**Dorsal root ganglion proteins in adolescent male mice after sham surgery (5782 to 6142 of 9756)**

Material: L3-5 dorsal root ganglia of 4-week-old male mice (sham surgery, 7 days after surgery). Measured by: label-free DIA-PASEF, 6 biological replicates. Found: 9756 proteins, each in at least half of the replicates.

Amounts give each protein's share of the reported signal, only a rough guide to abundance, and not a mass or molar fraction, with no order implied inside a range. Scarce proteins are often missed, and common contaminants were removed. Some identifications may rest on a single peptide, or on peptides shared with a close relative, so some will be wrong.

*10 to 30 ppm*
symbol	name
Aaas	Aladin
Abhd3	Phospholipase ABHD3
Acvr1	Activin receptor type-1
Ada	Adenosine deaminase
Adal	
Adam9	Disintegrin and metalloproteinase domain-containing protein 9
Adarb1	Double-stranded RNA-specific editase 1
Adck5	Uncharacterized aarF domain-containing protein kinase 5
Adipoq	Adiponectin
Ag2	Uncharacterized protein C11orf96 homolog
Aif1	Allograft inflammatory factor 1
Aifm2	Ferroptosis suppressor protein 1
Ak4	Adenylate kinase 4, mitochondrial
Aldh1b1	Aldehyde dehydrogenase X, mitochondrial
Alox12	Polyunsaturated fatty acid lipoxygenase ALOX12
Amn1	Protein AMN1 homolog
Antkmt	Adenine nucleotide translocase lysine N-methyltransferase
Aox3/Aox4/Xdh	Aldehyde oxidase 3
Apba2	Amyloid-beta A4 precursor protein-binding family A member 2
Asap2	Arf-GAP with SH3 domain, ANK repeat and PH domain-containing protein 2
Ascc2	Activating signal cointegrator 1 complex subunit 2
Atp13a2	Polyamine-transporting ATPase 13A2
Atp7a	Copper-transporting ATPase 1
B4galnt1	Beta-1,4 N-acetylgalactosaminyltransferase 1
Birc2	Baculoviral IAP repeat-containing protein 2
Brix1	Ribosome biogenesis protein BRX1 homolog
Camsap1	Calmodulin-regulated spectrin-associated protein 1
Casp1	Caspase-1
Casp7	Caspase-7
Ccdc160	Coiled-coil domain-containing protein 160
Cchcr1	Coiled-coil alpha-helical rod protein 1
Cd209c	CD209 antigen-like protein C
Cdc40	Pre-mRNA-processing factor 17
Cdk7	Cyclin-dependent kinase 7
Cdr2	Cerebellar degeneration-related protein 2
Ceacam1	Cell adhesion molecule CEACAM1
Celsr2	Cadherin EGF LAG seven-pass G-type receptor 2
Cep68	Centrosomal protein of 68 kDa
Cers6	Ceramide synthase 6
Chga	Chromogranin-A
Chka	Choline kinase alpha
Ciao2b	Cytosolic iron-sulfur assembly component 2B
Cib1	Calcium and integrin-binding protein 1
Cldnd1	Claudin domain-containing protein 1
Cnnm4	Metal transporter CNNM4
Cnot7	CCR4-NOT transcription complex subunit 7
Cobl	Protein cordon-bleu
Commd10	COMM domain-containing protein 10
Coprs	Coordinator of PRMT5 and differentiation stimulator
Cpeb3	Cytoplasmic polyadenylation element-binding protein 3
Csf1r	Macrophage colony-stimulating factor 1 receptor
Csnk1e	Casein kinase I isoform epsilon
Ctc1	CST complex subunit CTC1
Ctdsp1	Carboxy-terminal domain RNA polymerase II polypeptide A small phosphatase 1
Ctdspl2	CTD small phosphatase-like protein 2
Ctsf	Cathepsin F
Cuedc1	CUE domain-containing protein 1
Cyb5r4	Cytochrome b5 reductase 4
Cyp2d11	Cytochrome P450 2D11
Cyth2	Cytohesin-2
Cytip/Snx27	Cytohesin-interacting protein
Dbndd2	Dysbindin domain-containing protein 2
Dcaf11	DDB1- and CUL4-associated factor 11
Dcun1d4	DCN1-like protein 4
Dennd6b	Protein DENND6B
Dhh	Desert hedgehog protein
Dhrs11	Dehydrogenase/reductase SDR family member 11
Dhx8	ATP-dependent RNA helicase DHX8
Dmac1	Distal membrane-arm assembly complex protein 1
Dmap1	DNA methyltransferase 1-associated protein 1
Dnajc1	DnaJ homolog subfamily C member 1
Dnajc30	DnaJ homolog subfamily C member 30, mitochondrial
Dohh	Deoxyhypusine hydroxylase
Dolpp1	Dolichyldiphosphatase 1
Dstyk	Dual serine/threonine and tyrosine protein kinase
Ears2	Nondiscriminating glutamyl-tRNA synthetase EARS2, mitochondrial
Ebna1bp2	Probable rRNA-processing protein EBP2
Edem3	ER degradation-enhancing alpha-mannosidase-like protein 3
Eeig1	Early estrogen-induced gene 1 protein
Efnb2	Ephrin-B2
Emc6	ER membrane protein complex subunit 6
Epb41l4a	Band 4.1-like protein 4A
Epb41l4b	Band 4.1-like protein 4B
Ephb6	Ephrin type-B receptor 6
Exosc2	Exosome complex component RRP4
Exosc4	Exosome complex component RRP41
F12	Coagulation factor XII
Fahd1	Oxaloacetate tautomerase FAHD1, mitochondrial
Fam131b	Protein FAM131B
Fbxo10	F-box only protein 10
Fbxw8	F-box/WD repeat-containing protein 8
Fcgr1	High affinity immunoglobulin gamma Fc receptor I
Fhod1	FH1/FH2 domain-containing protein 1
Filip1	Filamin-A-interacting protein 1
Fn3k	Fructosamine-3-kinase
Foxj3	Forkhead box protein J3
Fv1	Friend virus susceptibility protein 1
G6pc3	Glucose-6-phosphatase 3
Galnt16	Polypeptide N-acetylgalactosaminyltransferase 16
Ganc	Neutral alpha-glucosidase C
Gas2	Growth arrest-specific protein 2
Gas2l3	GAS2-like protein 3
Gdpgp1	GDP-D-glucose phosphorylase 1
Gfra2	GDNF family receptor alpha-2
Gkap1	G kinase-anchoring protein 1
Gldn	Gliomedin
Gnl3l	Guanine nucleotide-binding protein-like 3-like protein
Gpat3	Glycerol-3-phosphate acyltransferase 3
Gpx8	Probable glutathione peroxidase 8
Gria2/Gria3/Gria4	Glutamate receptor 2
Gria4	Glutamate receptor 4
Hdac11	Histone deacetylase 11
Hddc2	5'-deoxynucleotidase HDDC2
Heatr5a	HEAT repeat-containing protein 5A
Homer2	Homer protein homolog 2
Homer3	Homer protein homolog 3
Hspb6	Heat shock protein beta-6
Icam1	Intercellular adhesion molecule 1
Ier3ip1	Immediate early response 3-interacting protein 1
Iffo1	Non-homologous end joining factor IFFO1
Ifi35	Interferon-induced 35 kDa protein homolog
Ifitm2	Interferon-induced transmembrane protein 2
Ift80	Intraflagellar transport protein 80 homolog
Igfbp6	Insulin-like growth factor-binding protein 6
Iigp1	Interferon-inducible GTPase 1
Ikbkg	NF-kappa-B essential modulator
Il31ra	Interleukin-31 receptor subunit alpha
Inppl1	Phosphatidylinositol 3,4,5-trisphosphate 5-phosphatase 2
Ipo8	Importin-8
Isl2	Insulin gene enhancer protein ISL-2
Isy1	Pre-mRNA-splicing factor ISY1 homolog
Itfg2	KICSTOR complex protein ITFG2
Itgb5	Integrin beta-5
Jam2	Junctional adhesion molecule B
Kcnip3	
Kdm3b	Lysine-specific demethylase 3B
Kif19	Kinesin-like protein KIF19
Kif2b	Kinesin-like protein KIF2B
Klhl13/Klhl9	Kelch-like protein 13
Ksr1	Kinase suppressor of Ras 1
Lancl3	LanC-like protein 3
Lmbrd2	G-protein coupled receptor-associated protein LMBRD2
Lrp1b	Low-density lipoprotein receptor-related protein 1B
Lrrc75a	Leucine-rich repeat-containing protein 75A
Lrrfip1	Leucine-rich repeat flightless-interacting protein 1
Lrrk2	Leucine-rich repeat serine/threonine-protein kinase 2
Lsg1	Large subunit GTPase 1 homolog
Lsm1	U6 snRNA-associated Sm-like protein LSm1
Lsm14b	Protein LSM14 homolog B
Ly6c1	Lymphocyte antigen 6C1
Map2k5	Dual specificity mitogen-activated protein kinase kinase 5
Map3k15/Map3k5	Mitogen-activated protein kinase kinase kinase 15
Map3k2	Mitogen-activated protein kinase kinase kinase 2
Map3k5	Mitogen-activated protein kinase kinase kinase 5
Mapk8	Mitogen-activated protein kinase 8
Mars2	Methionine--tRNA ligase, mitochondrial
Mavs	Mitochondrial antiviral-signaling protein
Mbnl2	Muscleblind-like protein 2
Mcrs1	Microspherule protein 1
Mcur1	Mitochondrial calcium uniporter regulator 1
Megf8	Multiple epidermal growth factor-like domains protein 8
Megf9	Multiple epidermal growth factor-like domains protein 9
Mettl9	Protein-L-histidine N-pros-methyltransferase
Mfsd2a	Sodium-dependent lysophosphatidylcholine symporter 1
Mid2	Probable E3 ubiquitin-protein ligase MID2
Mif4gd	MIF4G domain-containing protein
Mix23	Protein MIX23
Mknk1	MAP kinase-interacting serine/threonine-protein kinase 1
Mob3b	MOB kinase activator 3B
Mon1b	Vacuolar fusion protein MON1 homolog B
Mrps33	Small ribosomal subunit protein mS33
Mt-Cyb	Cytochrome b
mt-Nd3	NADH-ubiquinone oxidoreductase chain 3
Mt3	Metallothionein-3
Mtfp1	Mitochondrial fission process protein 1
Mtg1	Mitochondrial ribosome-associated GTPase 1
Mthfd2	Bifunctional methylenetetrahydrofolate dehydrogenase/cyclohydrolase, mitochondrial
Mthfr	Methylenetetrahydrofolate reductase (NADPH)
Mthfsd	Methenyltetrahydrofolate synthase domain-containing protein
Mtmr10	Myotubularin-related protein 10
Mto1	5-taurinomethyluridine-[tRNA] synthase subunit MTO1, mitochondrial
Mtpap	Poly(A) RNA polymerase, mitochondrial
Mup2	Major urinary protein 2
Nab2	NGFI-A-binding protein 2
Ncoa2	Nuclear receptor coactivator 2
Ndel1	Nuclear distribution protein nudE-like 1
Nifk	MKI67 FHA domain-interacting nucleolar phosphoprotein
Nip7	60S ribosome subunit biogenesis protein NIP7 homolog
Nkrf	NF-kappa-B-repressing factor
Nme7	Nucleoside diphosphate kinase homolog 7
Notch2	Neurogenic locus notch homolog protein 2
Nprl3	GATOR1 complex protein NPRL3
Nrf1	Nuclear respiratory factor 1
Nrn1	Neuritin
Nsd3	Histone-lysine N-methyltransferase NSD3
Ntn1	Netrin-1
Ntpcr	Cancer-related nucleoside-triphosphatase homolog
Ogfod1	Prolyl 3-hydroxylase OGFOD1
Opa3	Optic atrophy 3 protein homolog
Osbpl11	Oxysterol-binding protein-related protein 11
Osbpl5/Osbpl8	Oxysterol-binding protein-related protein 5
Palm2	
Parp8	Protein mono-ADP-ribosyltransferase PARP8
Patj	InaD-like protein
Patl1	Protein PAT1 homolog 1
Pbrm1	Protein polybromo-1
Pcif1	mRNA (2'-O-methyladenosine-N(6)-)-methyltransferase
Pcmtd1	Protein-L-isoaspartate O-methyltransferase domain-containing protein 1
Pcsk2	Neuroendocrine convertase 2
Pde11a	Dual 3',5'-cyclic-AMP and -GMP phosphodiesterase 11A
Pdgfra	Platelet-derived growth factor receptor alpha
Pdlim7	PDZ and LIM domain protein 7
Pdxp	Chronophin
Pdzd11	PDZ domain-containing protein 11
Pex6	Peroxisomal ATPase PEX6
Phc2	Polyhomeotic-like protein 2
Phf6	PHD finger protein 6
Pik3c2a	Phosphatidylinositol 4-phosphate 3-kinase C2 domain-containing subunit alpha
Pik3ca	Phosphatidylinositol 4,5-bisphosphate 3-kinase catalytic subunit alpha isoform
Pik3r2	Phosphatidylinositol 3-kinase regulatory subunit beta
Pld1	Phospholipase D1
Plekhm2	Pleckstrin homology domain-containing family M member 2
Plscr2	Phospholipid scramblase 2
Plxdc1	Plexin domain-containing protein 1
Pnpla7	Patatin-like phospholipase domain-containing protein 7
Podn	Podocan
Pold1	DNA polymerase delta catalytic subunit
Polr1c	DNA-directed RNA polymerases I and III subunit RPAC1
Pon1	Serum paraoxonase/arylesterase 1
Pop4	Ribonuclease P protein subunit p29
Ppil3	Peptidyl-prolyl cis-trans isomerase-like 3
Ppil4	Peptidyl-prolyl cis-trans isomerase-like 4
Prelid1	PRELI domain-containing protein 1, mitochondrial
Prkx	cAMP-dependent protein kinase catalytic subunit PRKX
Prpf39	Pre-mRNA-processing factor 39
Prr14	Proline-rich protein 14
Prss28/Prss48/Tpsb2	Serine protease 28
Psen1	Presenilin-1
Psme3ip1	PSME3-interacting protein
Psmg2	Proteasome assembly chaperone 2
Pus7	Pseudouridylate synthase 7 homolog
Rac3	Ras-related C3 botulinum toxin substrate 3
Ralgps2	Ras-specific guanine nucleotide-releasing factor RalGPS2
Rasgrf2	Ras-specific guanine nucleotide-releasing factor 2
Rasip1	Ras-interacting protein 1
Rb1	Retinoblastoma-associated protein
Rbm15b	Putative RNA-binding protein 15B
Rbm33	RNA-binding protein 33
Rell1	RELT-like protein 1
Rfc2	Replication factor C subunit 2
Rgs7bp	Regulator of G-protein signaling 7-binding protein
Rims3	Regulating synaptic membrane exocytosis protein 3
Rnf7	RING-box protein 2
Rpf1	Ribosome production factor 1
Rpusd4	Pseudouridylate synthase RPUSD4, mitochondrial
Rrm1	Ribonucleoside-diphosphate reductase large subunit
Rtf1	RNA polymerase-associated protein RTF1 homolog
Rtf2	Replication termination factor 2
Sc5d	Lathosterol oxidase
Scn1b	Sodium channel regulatory subunit beta-1
Sdhaf2	Succinate dehydrogenase assembly factor 2, mitochondrial
Sec14l1	SEC14-like protein 1
Sec14l4	SEC14-like protein 4
Sema3b	Semaphorin-3B
Serinc3	Serine incorporator 3
Sgip1	SH3-containing GRB2-like protein 3-interacting protein 1
Sgsm3	Small G protein signaling modulator 3
Shpk	Sedoheptulokinase
Shprh	E3 ubiquitin-protein ligase SHPRH
Sidt2	SID1 transmembrane family member 2
Sik3	Serine/threonine-protein kinase SIK3
Slc25a19	Mitochondrial thiamine pyrophosphate carrier
Slc25a42	Mitochondrial coenzyme A transporter SLC25A42
Slc25a44	Solute carrier family 25 member 44
Slc29a2	Equilibrative nucleoside transporter 2
Slc45a1	Proton-associated sugar transporter A
Slc5a3	Sodium/myo-inositol cotransporter
Slc66a3	Solute carrier family 66 member 3
Slc8a3	Sodium/calcium exchanger 3
Slit1	Slit homolog 1 protein
Smarcal1	SWI/SNF-related matrix-associated actin-dependent regulator of chromatin subfamily A-like protein 1
Smim20	Small integral membrane protein 20
Smim8	Small integral membrane protein 8
Smtnl2	Smoothelin-like protein 2
Snrnp27	U4/U6.U5 small nuclear ribonucleoprotein 27 kDa protein
Snx8	Sorting nexin-8
Spast	Spastin
Spata5	
Ssh3	Protein phosphatase Slingshot homolog 3
Stard4	StAR-related lipid transfer protein 4
Stard5	StAR-related lipid transfer protein 5
Stk4	Serine/threonine-protein kinase 4
Suco	SUN domain-containing ossification factor
Syngr2	Synaptogyrin-2
Tapbpl	Tapasin-related protein
Terb1	Telomere repeats-binding bouquet formation protein 1
Tgfbr2	TGF-beta receptor type-2
Thoc5	THO complex subunit 5 homolog
Thtpa	Thiamine-triphosphatase
Timm10b	Mitochondrial import inner membrane translocase subunit Tim10 B
Timm17b	Mitochondrial import inner membrane translocase subunit Tim17-B
Timm22	Mitochondrial import inner membrane translocase subunit Tim22
Tmem100	Transmembrane protein 100
Tmem129	E3 ubiquitin-protein ligase TM129
Tmem168	Transmembrane protein 168
Tmem209	Transmembrane protein 209
Tmem222	Transmembrane protein 222
Tmem223	Transmembrane protein 223
Tmem231	Transmembrane protein 231
Tmlhe	Trimethyllysine dioxygenase, mitochondrial
Tmprss5	Transmembrane protease serine 5
Tnik	Traf2 and NCK-interacting protein kinase
Top3a/Top3b	DNA topoisomerase 3-alpha
Tpgs1	Tubulin polyglutamylase complex subunit 1
Tpgs2	Tubulin polyglutamylase complex subunit 2
Tppp	Tubulin polymerization-promoting protein
Tprkb	EKC/KEOPS complex subunit Tprkb
Tradd	Tumor necrosis factor receptor type 1-associated DEATH domain protein
Trim9	E3 ubiquitin-protein ligase TRIM9
Trmt10c	tRNA methyltransferase 10 homolog C
Trpc4ap	Short transient receptor potential channel 4-associated protein
Ttc17	Tetratricopeptide repeat protein 17
Ttc39a	Tetratricopeptide repeat protein 39A
Tulp3	Tubby-related protein 3
Txnrd3	Thioredoxin reductase 3
Ube3b	Ubiquitin-protein ligase E3B
Ubtd1/Ubtd2	Ubiquitin domain-containing protein 1
Uhrf2	E3 ubiquitin-protein ligase UHRF2
Urgcp	Up-regulator of cell proliferation
Usp16	Ubiquitin carboxyl-terminal hydrolase 16
Usp20	Ubiquitin carboxyl-terminal hydrolase 20
Usp38	Ubiquitin carboxyl-terminal hydrolase 38
Usp46	Ubiquitin carboxyl-terminal hydrolase 46
Usp6nl	USP6 N-terminal-like protein
Utp6	U3 small nucleolar RNA-associated protein 6 homolog
Vav2	Guanine nucleotide exchange factor VAV2
Vav3	Guanine nucleotide exchange factor VAV3
Vgf	Neurosecretory protein VGF
Virma	Protein virilizer homolog
Vit	Vitrin
Wars2	Tryptophan--tRNA ligase, mitochondrial
Wipf2	WAS/WASL-interacting protein family member 2
Wipf3	WAS/WASL-interacting protein family member 3
Wwp2	NEDD4-like E3 ubiquitin-protein ligase WWP2
Xpo6	Exportin-6
Xxylt1	Xyloside xylosyltransferase 1
Yipf6	Protein YIPF6
Ythdc1	YTH domain-containing protein 1
Zc3h4	Zinc finger CCCH domain-containing protein 4
Zcrb1	Zinc finger CCHC-type and RNA-binding motif-containing protein 1
Zdhhc21	Palmitoyltransferase ZDHHC21
Zdhhc9	Palmitoyltransferase ZDHHC9
Zfhx4	Zinc finger homeobox protein 4
Zfp292	Zinc finger protein 292
Zftraf1	Zinc finger TRAF-type-containing protein 1
Zfyve19	Abscission/NoCut checkpoint regulator
Zhx2	Zinc fingers and homeoboxes protein 2
Zhx3	Zinc fingers and homeoboxes protein 3
Znf385a	Zinc finger protein 385A
Znf593	Zinc finger protein 593
Znf622	Cytoplasmic 60S subunit biogenesis factor ZNF622